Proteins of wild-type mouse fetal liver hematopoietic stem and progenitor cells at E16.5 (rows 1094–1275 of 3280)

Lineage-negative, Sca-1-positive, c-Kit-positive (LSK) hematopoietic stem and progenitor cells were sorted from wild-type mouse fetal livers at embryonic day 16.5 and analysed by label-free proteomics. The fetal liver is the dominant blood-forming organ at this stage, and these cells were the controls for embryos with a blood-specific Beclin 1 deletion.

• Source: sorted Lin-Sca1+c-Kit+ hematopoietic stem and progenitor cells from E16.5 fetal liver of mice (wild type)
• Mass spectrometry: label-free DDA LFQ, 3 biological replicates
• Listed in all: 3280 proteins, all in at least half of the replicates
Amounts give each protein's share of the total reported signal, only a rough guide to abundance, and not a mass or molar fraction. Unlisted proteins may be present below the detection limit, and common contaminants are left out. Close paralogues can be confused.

| rank | gene | accession | name | amount (ppm) |
| --- | --- | --- | --- | --- |
| 1094 | Acadvl | P50544 | Very long-chain specific acyl-CoA dehydrogenase, mitochondrial | 16 |
| 1095 | Tcof1 | O08784 | Treacle protein | 16 |
| 1096 | Ifi35 | Q9D8C4 | Interferon-induced 35 kDa protein homolog | 16 |
| 1097 | Baz1b | Q9Z277 | Tyrosine-protein kinase BAZ1B | 16 |
| 1098 | Ddx18 | Q8K363 | ATP-dependent RNA helicase DDX18 | 16 |
| 1099 | Atg2a | Q6P4T0 | Autophagy-related protein 2 homolog A | 16 |
| 1100 | Samsn1 | P57725 | SAM domain-containing protein SAMSN-1 | 16 |
| 1101 | Rars2 | Q3U186 | Probable arginine--tRNA ligase, mitochondrial | 16 |
| 1102 | Pigk | Q9CXY9 | GPI-anchor transamidase | 16 |
| 1103 | Acat2 | Q8CAY6 | Acetyl-CoA acetyltransferase, cytosolic | 16 |
| 1104 | Dsc2 | P55292 | Desmocollin-2 | 16 |
| 1105 | Btk | P35991 | Tyrosine-protein kinase BTK | 16 |
| 1106 | Lrrc40 | Q9CRC8 | Leucine-rich repeat-containing protein 40 | 16 |
| 1107 | Lonp2 | Q9DBN5 | Lon protease homolog 2, peroxisomal | 16 |
| 1108 | Snrnp70 | Q62376 | U1 small nuclear ribonucleoprotein 70 kDa | 16 |
| 1109 | Actr8 | Q8R2S9 | Actin-related protein 8 | 16 |
| 1110 | Blvra | Q9CY64 | Biliverdin reductase A | 16 |
| 1111 | Zyx | Q62523 | Zyxin | 16 |
| 1112 | Btf3l4 | Q9CQH7 | Transcription factor BTF3 homolog 4 | 16 |
| 1113 | Tomm70 | Q9CZW5 | Mitochondrial import receptor subunit TOM70 | 16 |
| 1114 | Chordc1 | Q9D1P4 | Cysteine and histidine-rich domain-containing protein 1 | 15 |
| 1115 | Ndufa3 | Q9CQ91 | NADH dehydrogenase [ubiquinone] 1 alpha subcomplex subunit 3 | 15 |
| 1116 | Casp3 | P70677 | Caspase-3 | 15 |
| 1117 | Rrs1 | Q9CYH6 | Ribosome biogenesis regulatory protein homolog | 15 |
| 1118 | Maob | Q8BW75 | Amine oxidase [flavin-containing] B | 15 |
| 1119 | Tmod3 | Q9JHJ0 | Tropomodulin-3 | 15 |
| 1120 | Rtn4 | Q99P72 | Reticulon-4 | 15 |
| 1121 | Lsm2 | O35900 | U6 snRNA-associated Sm-like protein LSm2 | 15 |
| 1122 | Gtpbp1 | O08582 | GTP-binding protein 1 | 15 |
| 1123 | Uqcrb | Q9D855 | Cytochrome b-c1 complex subunit 7 | 15 |
| 1124 | Pycr2 | Q922Q4 | Pyrroline-5-carboxylate reductase 2 | 15 |
| 1125 | Colgalt1 | Q8K297 | Procollagen galactosyltransferase 1 | 15 |
| 1126 | Ccar2 | Q8VDP4 | Cell cycle and apoptosis regulator protein 2 | 15 |
| 1127 | Rpl36a | P83882 | Large ribosomal subunit protein eL42 | 15 |
| 1128 | Fundc2 | Q9D6K8 | FUN14 domain-containing protein 2 | 15 |
| 1129 | Psmd4 | O35226 | 26S proteasome non-ATPase regulatory subunit 4 | 15 |
| 1130 | Pitpna | P53810 | Phosphatidylinositol transfer protein alpha isoform | 15 |
| 1131 | Gba2 | Q69ZF3 | Non-lysosomal glucosylceramidase | 15 |
| 1132 | Aldh9a1 | Q9JLJ2 | 4-trimethylaminobutyraldehyde dehydrogenase | 15 |
| 1133 | Anxa4 | P97429 | Annexin A4 | 15 |
| 1134 | Cdh11 | P55288 | Cadherin-11 | 15 |
| 1135 | Rigi | Q6Q899 | Antiviral innate immune response receptor RIG-I | 15 |
| 1136 | Eif3f | Q9DCH4 | Eukaryotic translation initiation factor 3 subunit F | 15 |
| 1137 | Arf4 | P61750 | ADP-ribosylation factor 4 | 15 |
| 1138 | Lamtor1 | Q9CQ22 | Ragulator complex protein LAMTOR1 | 15 |
| 1139 | Sh3gl1 | Q62419 | Endophilin-A2 | 15 |
| 1140 | Mapk14 | P47811 | Mitogen-activated protein kinase 14 | 15 |
| 1141 | Arhgap45 | Q3TBD2 | Rho GTPase-activating protein 45 | 15 |
| 1142 | Oxct1 | Q9D0K2 | Succinyl-CoA:3-ketoacid coenzyme A transferase 1, mitochondrial | 15 |
| 1143 | Adsl | P54822 | Adenylosuccinate lyase | 15 |
| 1144 | Tmem214 | Q8BM55 | Transmembrane protein 214 | 15 |
| 1145 | Ppm1g | Q61074 | Protein phosphatase 1G | 15 |
| 1146 | Acsf2 | Q8VCW8 | Medium-chain acyl-CoA ligase ACSF2, mitochondrial | 15 |
| 1147 | Aldoc | P05063 | Fructose-bisphosphate aldolase C | 15 |
| 1148 | Wls | Q6DID7 | Protein wntless homolog | 14 |
| 1149 | Sdhaf2 | Q8C6I2 | Succinate dehydrogenase assembly factor 2, mitochondrial | 14 |
| 1150 | Dst | Q91ZU6 | Dystonin | 14 |
| 1151 | Copa | Q8CIE6 | Coatomer subunit alpha | 14 |
| 1152 | Abracl | Q4KML4 | Costars family protein ABRACL | 14 |
| 1153 | Minpp1 | Q9Z2L6 | Multiple inositol polyphosphate phosphatase 1 | 14 |
| 1154 | Fnta | Q61239 | Protein farnesyltransferase/geranylgeranyltransferase type-1 subunit alpha | 14 |
| 1155 | Usp14 | Q9JMA1 | Ubiquitin carboxyl-terminal hydrolase 14 | 14 |
| 1156 | Dnajc9 | Q91WN1 | DnaJ homolog subfamily C member 9 | 14 |
| 1157 | Ndufa11 | Q9D8B4 | NADH dehydrogenase [ubiquinone] 1 alpha subcomplex subunit 11 | 14 |
| 1158 | Gcfc2 | Q8BKT3 | Intron Large complex component GCFC2 | 14 |
| 1159 | Pipox | Q9D826 | Peroxisomal sarcosine oxidase | 14 |
| 1160 | Bcl2l13 | P59017 | Bcl-2-like protein 13 | 14 |
| 1161 | Slc2a1 | P17809 | Solute carrier family 2, facilitated glucose transporter member 1 | 14 |
| 1162 | Pfdn1 | Q9CWM4 | Prefoldin subunit 1 | 14 |
| 1163 | Asah1 | Q9WV54 | Acid ceramidase | 14 |
| 1164 | Tcea1 | P10711 | Transcription elongation factor A protein 1 | 14 |
| 1165 | Terf2ip | Q91VL8 | Telomeric repeat-binding factor 2-interacting protein 1 | 14 |
| 1166 | Mrpl28 | Q9D1B9 | Large ribosomal subunit protein bL28m | 14 |
| 1167 | Hp | Q61646 | Haptoglobin | 14 |
| 1168 | Mov10 | P23249 | Putative helicase MOV-10 | 14 |
| 1169 | Ppp6r3 | Q922D4 | Serine/threonine-protein phosphatase 6 regulatory subunit 3 | 14 |
| 1170 | Ctbp1 | O88712 | C-terminal-binding protein 1 | 14 |
| 1171 | Ints5 | Q8CHT3 | Integrator complex subunit 5 | 14 |
| 1172 | Sec61a1 | P61620 | Protein transport protein Sec61 subunit alpha isoform 1 | 14 |
| 1173 | Pfas | Q5SUR0 | Phosphoribosylformylglycinamidine synthase | 14 |
| 1174 | Nagpa | Q8BJ48 | N-acetylglucosamine-1-phosphodiester alpha-N-acetylglucosaminidase | 13 |
| 1175 | Spn | P15702 | Leukosialin | 13 |
| 1176 | Lzic | Q8K3C3 | Protein LZIC | 13 |
| 1177 | Gtf2e2 | Q9D902 | General transcription factor IIE subunit 2 | 13 |
| 1178 | Vrk1 | Q80X41 | Serine/threonine-protein kinase VRK1 | 13 |
| 1179 | Dennd4c | A6H8H2 | DENN domain-containing protein 4C | 13 |
| 1180 | Tubg1/Tubg2 | P83887 | Tubulin gamma-1 chain | 13 |
| 1181 | Il16 | O54824 | Pro-interleukin-16 | 13 |
| 1182 | Sh3bgrl | Q9JJU8 | Adapter Sh3bgrl | 13 |
| 1183 | Mrps35 | Q8BJZ4 | Small ribosomal subunit protein mS35 | 13 |
| 1184 | Jpt2 | Q6PGH2 | Jupiter microtubule associated homolog 2 | 13 |
| 1185 | Sae1 | Q9R1T2 | SUMO-activating enzyme subunit 1 | 13 |
| 1186 | Jak3 | Q62137 | Tyrosine-protein kinase JAK3 | 13 |
| 1187 | Rpl22l1 | Q9D7S7 | Ribosomal protein eL22-like 1 | 13 |
| 1188 | Wdr12 | Q9JJA4 | Ribosome biogenesis protein WDR12 | 13 |
| 1189 | Metap1 | Q8BP48 | Methionine aminopeptidase 1 | 13 |
| 1190 | Nop2 | Q922K7 | 28S rRNA (cytosine-C(5))-methyltransferase | 13 |
| 1191 | Nedd4 | P46935 | E3 ubiquitin-protein ligase NEDD4 | 13 |
| 1192 | Esyt1 | Q3U7R1 | Extended synaptotagmin-1 | 13 |
| 1193 | Eif4g2 | Q62448 | Eukaryotic translation initiation factor 4 gamma 2 | 13 |
| 1194 | Tap2 | P36371 | Antigen peptide transporter 2 | 13 |
| 1195 | Creld2 | Q9CYA0 | Protein disulfide isomerase Creld2 | 13 |
| 1196 | Aldh6a1 | Q9EQ20 | Methylmalonate-semialdehyde/malonate-semialdehyde dehydrogenase [acylating], mitochondrial | 13 |
| 1197 | Eif1ax | Q8BMJ3 | Eukaryotic translation initiation factor 1A, X-chromosomal | 13 |
| 1198 | Ncln | Q8VCM8 | BOS complex subunit NCLN | 13 |
| 1199 | Snrnp40 | Q6PE01 | U5 small nuclear ribonucleoprotein 40 kDa protein | 13 |
| 1200 | Eif3j1/Eif3j2 | Q3UGC7 | Eukaryotic translation initiation factor 3 subunit J-A | 13 |
| 1201 | Sec61b | Q9CQS8 | Protein transport protein Sec61 subunit beta | 13 |
| 1202 | Tmx2 | Q9D710 | Thioredoxin-related transmembrane protein 2 | 13 |
| 1203 | Psma3 | O70435 | Proteasome subunit alpha type-3 | 13 |
| 1204 | Bdh1 | Q80XN0 | D-beta-hydroxybutyrate dehydrogenase, mitochondrial | 13 |
| 1205 | Acad10 | Q8K370 | Acyl-CoA dehydrogenase family member 10 | 13 |
| 1206 | Thbs1 | P35441 | Thrombospondin-1 | 13 |
| 1207 | Uprt | B1AVZ0 | Uracil phosphoribosyltransferase homolog | 13 |
| 1208 | Babam2 | Q8K3W0 | BRISC and BRCA1-A complex member 2 | 13 |
| 1209 | Fto | Q8BGW1 | Alpha-ketoglutarate-dependent dioxygenase FTO | 13 |
| 1210 | Idh1 | O88844 | Isocitrate dehydrogenase [NADP] cytoplasmic | 13 |
| 1211 | Cdc5l | Q6A068 | Cell division cycle 5-like protein | 13 |
| 1212 | Ube2n | P61089 | Ubiquitin-conjugating enzyme E2 N | 13 |
| 1213 | Mrpl11 | Q9CQF0 | Large ribosomal subunit protein uL11m | 13 |
| 1214 | Me2 | Q99KE1 | NAD-dependent malic enzyme, mitochondrial | 13 |
| 1215 | Impa1 | O55023 | Inositol monophosphatase 1 | 13 |
| 1216 | Cope | O89079 | Coatomer subunit epsilon | 13 |
| 1217 | Acy3 | Q91XE4 | N-acyl-aromatic-L-amino acid amidohydrolase (carboxylate-forming) | 12 |
| 1218 | Fmnl1 | Q9JL26 | Formin-like protein 1 | 12 |
| 1219 | Lsm4 | Q9QXA5 | U6 snRNA-associated Sm-like protein LSm4 | 12 |
| 1220 | Fam98b | Q80VD1 | Protein FAM98B | 12 |
| 1221 | Stat5b | P42232 | Signal transducer and activator of transcription 5B | 12 |
| 1222 | Kank2 | Q8BX02 | KN motif and ankyrin repeat domain-containing protein 2 | 12 |
| 1223 | Calcrl | Q9R1W5 | Calcitonin gene-related peptide type 1 receptor | 12 |
| 1224 | Usp25 | P57080 | Ubiquitin carboxyl-terminal hydrolase 25 | 12 |
| 1225 | Dag1 | Q62165 | Dystroglycan 1 | 12 |
| 1226 | Pkhd1l1 | Q80ZA4 | Fibrocystin-L | 12 |
| 1227 | Cpsf6 | Q6NVF9 | Cleavage and polyadenylation specificity factor subunit 6 | 12 |
| 1228 | Ehhadh | Q9DBM2 | Peroxisomal bifunctional enzyme | 12 |
| 1229 | Dpf2 | Q61103 | Zinc finger protein ubi-d4 | 12 |
| 1230 | Pigu | Q8K358 | GPI-anchor transamidase component PIGU | 12 |
| 1231 | Eml5 | Q8BQM8 | Echinoderm microtubule-associated protein-like 5 | 12 |
| 1232 | Arrb1 | Q8BWG8 | Beta-arrestin-1 | 12 |
| 1233 | Mrpl12 | Q9DB15 | Large ribosomal subunit protein bL12m | 12 |
| 1234 | Znf771 | Q8BJ90 | Zinc finger protein 771 | 12 |
| 1235 | Nipbl | Q6KCD5 | Nipped-B-like protein | 12 |
| 1236 | Arcn1 | Q5XJY5 | Coatomer subunit delta | 12 |
| 1237 | Copb2 | O55029 | Coatomer subunit beta' | 12 |
| 1238 | Chmp2a | Q9DB34 | Charged multivesicular body protein 2a | 12 |
| 1239 | Ckb | Q04447 | Creatine kinase B-type | 12 |
| 1240 | Atrx | Q61687 | Transcriptional regulator ATRX | 12 |
| 1241 | Pdia5 | Q921X9 | Protein disulfide-isomerase A5 | 12 |
| 1242 | Nutf2 | P61971 | Nuclear transport factor 2 | 12 |
| 1243 | Rasip1 | Q3U0S6 | Ras-interacting protein 1 | 12 |
| 1244 | Ubap2l | Q80X50 | Ubiquitin-associated protein 2-like | 12 |
| 1245 | Srpk1 | O70551 | SRSF protein kinase 1 | 12 |
| 1246 | Hspa12b | Q9CZJ2 | Heat shock 70 kDa protein 12B | 12 |
| 1247 | Arl15 | Q8BGR6 | ADP-ribosylation factor-like protein 15 | 12 |
| 1248 | Ccnk | O88874 | Cyclin-K | 12 |
| 1249 | Raly | Q64012 | RNA-binding protein Raly | 12 |
| 1250 | Srp14 | P16254 | Signal recognition particle 14 kDa protein | 12 |
| 1251 | Pak2 | Q8CIN4 | Serine/threonine-protein kinase PAK 2 | 12 |
| 1252 | Vps45 | P97390 | Vacuolar protein sorting-associated protein 45 | 12 |
| 1253 | Tbl3 | Q8C4J7 | Transducin beta-like protein 3 | 12 |
| 1254 | Pdgfrb | P05622 | Platelet-derived growth factor receptor beta | 12 |
| 1255 | Mcph1 | Q7TT79 | Microcephalin | 12 |
| 1256 | Gng2 | P63213 | Guanine nucleotide-binding protein G(I)/G(S)/G(O) subunit gamma-2 | 12 |
| 1257 | Cops8 | Q8VBV7 | COP9 signalosome complex subunit 8 | 12 |
| 1258 | Galnt1 | O08912 | Polypeptide N-acetylgalactosaminyltransferase 1 | 12 |
| 1259 | Gorasp2 | Q99JX3 | Golgi reassembly-stacking protein 2 | 12 |
| 1260 | Psmb10 | O35955 | Proteasome subunit beta type-10 | 12 |
| 1261 | Ipo7 | Q9EPL8 | Importin-7 | 12 |
| 1262 | Surf4 | Q64310 | Surfeit locus protein 4 | 12 |
| 1263 | Timm23 | Q9WTQ8 | Mitochondrial import inner membrane translocase subunit Tim23 | 12 |
| 1264 | Mogat2 | Q80W94 | 2-acylglycerol O-acyltransferase 2 | 12 |
| 1265 | Nup188 | Q6ZQH8 | Nucleoporin NUP188 | 12 |
| 1266 | Dnttip2 | Q8R2M2 | Deoxynucleotidyltransferase terminal-interacting protein 2 | 12 |
| 1267 | Ints7 | Q7TQK1 | Integrator complex subunit 7 | 12 |
| 1268 | Map3k2 | Q61083 | Mitogen-activated protein kinase kinase kinase 2 | 12 |
| 1269 | Mri1 | Q9CQT1 | Methylthioribose-1-phosphate isomerase | 12 |
| 1270 | Cstf2 | Q8BIQ5 | Cleavage stimulation factor subunit 2 | 11 |
| 1271 | Aldh1b1 | Q9CZS1 | Aldehyde dehydrogenase X, mitochondrial | 11 |
| 1272 | Eml4 | Q3UMY5 | Echinoderm microtubule-associated protein-like 4 | 11 |
| 1273 | Mycbp2 | Q7TPH6 | E3 ubiquitin-protein ligase MYCBP2 | 11 |
| 1274 | Syk | P48025 | Tyrosine-protein kinase SYK | 11 |
| 1275 | Usp7 | Q6A4J8 | Ubiquitin carboxyl-terminal hydrolase 7 | 11 |